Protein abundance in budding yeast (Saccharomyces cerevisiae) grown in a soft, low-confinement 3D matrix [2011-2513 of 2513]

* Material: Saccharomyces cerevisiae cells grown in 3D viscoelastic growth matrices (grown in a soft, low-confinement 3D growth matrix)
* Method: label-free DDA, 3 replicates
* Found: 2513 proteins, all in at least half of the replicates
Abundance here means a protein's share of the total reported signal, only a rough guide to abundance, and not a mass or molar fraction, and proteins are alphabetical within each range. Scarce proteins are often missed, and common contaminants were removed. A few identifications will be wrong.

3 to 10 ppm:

* ADH2
* AFG1
* AIM2
* AIM3
* AIM36
* AIM39
* ALG1
* ATG20
* AWRI1631_101360
* AWRI1631_101490
* AWRI1631_110230
* AWRI1631_121080
* AWRI1631_122470
* AWRI1631_124120
* AWRI1631_140650
* AWRI1631_140670
* AWRI1631_142760
* AWRI1631_154300
* AWRI1631_160400
* AWRI1631_161290
* AWRI1631_162290
* AWRI1631_163450
* AWRI1631_164090
* AWRI1631_40090
* AWRI1631_43570
* AWRI1631_46520
* AWRI1631_70140
* AWRI1631_71860
* AWRI1631_72010
* AWRI1631_73180
* AWRI1631_74990
* AWRI1631_81110
* AWRI1631_82430
* AWRI1631_90960
* AWRI1631_91870
* BAP3
* BEM4
* BET2
* BUD21
* BUD27
* C1Q_01674
* C1Q_02390
* C1Q_02464
* C1Q_03615
* C1Q_03694
* CDC123
* CENPK1137D_1115
* CENPK1137D_1331
* CENPK1137D_1524
* CENPK1137D_162
* CENPK1137D_1671
* CENPK1137D_1945
* CENPK1137D_2157
* CENPK1137D_2340
* CENPK1137D_2367
* CENPK1137D_2425
* CENPK1137D_2462
* CENPK1137D_2768
* CENPK1137D_279
* CENPK1137D_2853
* CENPK1137D_288
* CENPK1137D_2966
* CENPK1137D_3081
* CENPK1137D_317
* CENPK1137D_3188
* CENPK1137D_3236
* CENPK1137D_3369
* CENPK1137D_3376
* CENPK1137D_3380
* CENPK1137D_3393
* CENPK1137D_3424
* CENPK1137D_3571
* CENPK1137D_358
* CENPK1137D_3584
* CENPK1137D_3678
* CENPK1137D_3706
* CENPK1137D_3876
* CENPK1137D_3940
* CENPK1137D_4021
* CENPK1137D_4022
* CENPK1137D_4118
* CENPK1137D_4355
* CENPK1137D_4435
* CENPK1137D_4586
* CENPK1137D_463
* CENPK1137D_4861
* CENPK1137D_4885
* CENPK1137D_4895
* CENPK1137D_5122
* CENPK1137D_5235
* CENPK1137D_5251
* CENPK1137D_5410
* CENPK1137D_59
* CENPK1137D_60
* CENPK1137D_718
* CENPK1137D_76
* COQ3
* CSL4
* CTK1
* DDI1
* DOS2
* DRS2
* EAF3
* EC1118_1B15_0804g
* EC1118_1B15_0881g
* EC1118_1B15_2663g
* EC1118_1C17_0309g
* EC1118_1C17_0397g
* EC1118_1D0_0166g
* EC1118_1D0_6392g
* EC1118_1E8_2971g
* EC1118_1F14_0452g
* EC1118_1G1_0628g
* EC1118_1G1_2553g
* EC1118_1G1_3532g
* EC1118_1G1_5281g
* EC1118_1I12_1431g
* EC1118_1I12_1893g
* EC1118_1J11_1310g
* EC1118_1K5_2993g
* EC1118_1L10_0705g
* EC1118_1L10_1574g
* EC1118_1L10_1739g
* EC1118_1L10_2245g
* EC1118_1L7_0639g
* EC1118_1L7_1299g
* EC1118_1M3_1013g
* EC1118_1M3_2993g
* EC1118_1M3_5006g
* EC1118_1M3_5094g
* EC1118_1N18_0353g
* EC1118_1N18_0529g
* EC1118_1N9_0100g
* EC1118_1N9_0177g
* EC1118_1N9_1442g
* EC1118_1O4_1607g
* EC1118_1O4_3565g
* EC1118_1P2_0694g
* ECM3
* ELP4
* FBP26
* GID8
* GLG2
* HIF1
* HMG2
* HNT2
* HOS3
* IES6
* ILV5G
* IRC21
* ISM1
* ISU1
* JIP5
* K7_ALG11
* K7_ALG5
* K7_AVT1
* K7_BNI1
* K7_CDC24
* K7_CLP1
* K7_CTF4
* K7_DUR1:2
* K7_ECM25
* K7_FMP36
* K7_HEH2
* K7_HSE1
* K7_ICE2
* K7_INO1
* K7_IZH1
* K7_MAL11
* K7_MMT1
* K7_MRPL11
* K7_MRPL51
* K7_MTF2
* K7_NAS2
* K7_NNT1
* K7_NUM1a
* K7_OMS1
* K7_PAP2
* K7_PDC2
* K7_PDC5
* K7_PEX14
* K7_PEX25
* K7_POA1
* K7_POP3
* K7_RIB1
* K7_ROD1a
* K7_RSC6
* K7_RUD3
* K7_SMD1
* K7_TAF4
* K7_TMA10
* K7_VPS51
* K7_YDL121C
* K7_YDL157C
* K7_YEH1
* K7_YLR143W
* K7_YNL100W
* K7_YOR059C
* K7_YPL199C
* LAS17
* LRO1
* MAM3
* MDL1
* MET16
* MFT1
* MIC12
* MPC1
* MPO1
* MRP4
* MRPL6
* MRPL8
* MRPS18
* NCA2
* NCE102
* NDE2
* NGR1
* NUP2
* OPY1
* OST5
* OTU2
* PAH1
* PCF11
* pdc
* PDR5
* PFF1
* PIG2
* PPA2
* PSD1
* PSK1
* PSP1
* PTA1
* PTI1
* RAS1
* REX4
* RGD1
* RPB7
* RPL13A
* RPM2
* RRP42
* RRT2
* RTC5
* RTT106
* SAF1
* SAM37
* SCRG_00490
* SCRG_00791
* SCRG_00799
* SCRG_00986
* SCRG_01009
* SCRG_01085
* SCRG_01153
* SCRG_01207
* SCRG_01670
* SCRG_02119
* SCRG_02122
* SCRG_02182
* SCRG_02291
* SCRG_02548
* SCRG_02697
* SCRG_02703
* SCRG_02929
* SCRG_03264
* SCRG_03782
* SCRG_04503
* SCRG_04767
* SCRG_05183
* SCRG_05449
* SCRG_05530
* SCS3
* SCY_0451
* SCY_2683
* SCY_3329
* SCY_3356
* SCY_3802
* SCY_4271
* SCY_5305
* SHE9
* SKY1
* SLM5
* SML1
* SNU114
* SNX4
* SRC1
* SUM1
* SWI1
* TEX1
* TGL3
* TRM10
* Trp1
* TYW3
* UBC9
* UBP10
* UFE1
* UME1
* UNG1
* UPF3
* URA10
* VID22
* VIN7_0290
* VIN7_0595
* VIN7_0660
* VIN7_0704
* VIN7_0781
* VIN7_0956
* VIN7_0973
* VIN7_10405
* VIN7_10488
* VIN7_1286
* VIN7_1301
* VIN7_1412
* VIN7_1522
* VIN7_1630
* VIN7_1828
* VIN7_1882
* VIN7_1922
* VIN7_2079
* VIN7_2227
* VIN7_2371
* VIN7_2434
* VIN7_2628
* VIN7_2754
* VIN7_2839
* VIN7_2857
* VIN7_2888
* VIN7_3026
* VIN7_3416
* VIN7_3877
* VIN7_4026
* VIN7_4030
* VIN7_4258
* VIN7_4680
* VIN7_4909
* VIN7_5182
* VIN7_5203
* VIN7_5370
* VIN7_5403
* VIN7_5625
* VIN7_5628
* VIN7_5935
* VIN7_6267
* VIN7_6487
* VIN7_6740
* VIN7_7216
* VIN7_7354
* VIN7_7658
* VIN7_7902
* VIN7_7918
* VIN7_8152
* VIN7_8374
* VIN7_8742
* VIN7_9324
* VIN7_9452
* VIN7_9607
* VIN7_9647
* VIN7_9650
* VPS24
* VTA1
* YBP2
* YKE2
* YMR310C

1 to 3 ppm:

* ATG22
* AVT7
* AWRI1631_101570
* AWRI1631_121970
* AWRI1631_21890
* AWRI1631_23030
* AWRI1631_50840
* AWRI1631_60260
* AWRI1631_72460
* AWRI1631_91530
* C1Q_04940
* C1Q_05546
* CAF130
* CENPK1137D_1323
* CENPK1137D_1652
* CENPK1137D_2876
* CENPK1137D_3248
* CENPK1137D_3796
* CENPK1137D_3829
* CENPK1137D_3975
* CENPK1137D_4079
* CENPK1137D_4285
* CENPK1137D_430
* CENPK1137D_441
* CENPK1137D_4726
* CENPK1137D_4731
* DPB4
* EC1118_1D0_6183g
* EC1118_1F14_0320g
* EC1118_1H13_0661g
* EC1118_1I12_0122g
* EC1118_1J11_1904g
* EC1118_1K5_2817g
* EC1118_1L10_0331g
* EC1118_1L7_1574g
* EC1118_1N18_0045g
* EC1118_1N18_0265g
* EC1118_1N18_1156g
* EC1118_1O4_4445g
* EC1118_1P2_0485g
* EC1118_1P2_4786g
* Nicotinamide-nucleotide adenylyltransferase (F8WQC8)
* FYV8
* GTR2
* HER2
* HFA1
* HSL7
* JJJ1
* K7_AST2
* K7_BUD17
* K7_LTP1
* K7_PMA1
* K7_RSF2
* K7_SEC20
* K7_SIR3
* K7_SPT2
* K7_SWD2
* K7_TAF2
* K7_YDR333C
* K7_YHR192W
* LDH1
* MEF2
* MMM1
* MNS1
* MRS11
* NTA1
* OM14
* PEP12
* PEX29
* PMA1
* POP2
* PPH21
* PRP11
* PRS5
* RSC58
* SCRG_00361
* SCRG_01011
* SCRG_01337
* SCRG_01629
* SCRG_01758
* SCRG_02113
* SCRG_03024
* SCRG_03655
* SCRG_03663
* SCRG_04365
* SCRG_04607
* SCRG_05560
* SCY_2888
* SHQ1
* SMC2
* SSL1
* TAF8
* TAH11
* ULP1
* VIN7_0501
* VIN7_0985
* VIN7_1008
* VIN7_10505
* VIN7_10625
* VIN7_1307
* VIN7_1902
* VIN7_2403
* VIN7_2441
* VIN7_2517
* VIN7_2635
* VIN7_3132
* VIN7_3308
* VIN7_4209
* VIN7_4686
* VIN7_5554
* VIN7_5921
* VIN7_6082
* VIN7_6169
* VIN7_7332
* VIN7_7993
* VIN7_8016
* VIN7_8279
* VIN7_8916
* VIN7_9666
* VPS16
* YAP1801
* YEA6
* YPK2
* ZIM17

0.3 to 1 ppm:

* AWRI1631_45270
* CENPK1137D_2339
* CENPK1137D_3913
* EC1118_1D0_1057g
* EC1118_1G1_5886g
* EC1118_1L7_0232g
* GON7
* K7_MSO1
* K7_PHO23
* K7_SGM1
* MGR3
* RRT14
* SCRG_00489
* SCY_1353
* VIN7_1913
* VIN7_3511
* VIN7_6500

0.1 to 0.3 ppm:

* VIN7_4112
* VIN7_5632